UPF0750 membrane protein YitT (yitT) in Bacillus subtilis

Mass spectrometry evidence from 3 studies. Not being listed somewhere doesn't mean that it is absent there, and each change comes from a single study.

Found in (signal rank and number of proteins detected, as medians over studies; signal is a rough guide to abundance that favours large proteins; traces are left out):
cultured cells | rank 1100 of 2200 (1 study)
spores | rank 1200 of 1800 (1 study)

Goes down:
pellicle biofilm of Bacillus subtilis NCIB 3610; 20 h vs 8 h of biofilm growth: 3.1x (n=3)
pellicle biofilm of Bacillus subtilis NCIB 3610; 32 h vs 8 h of biofilm growth: 3.5x (n=3)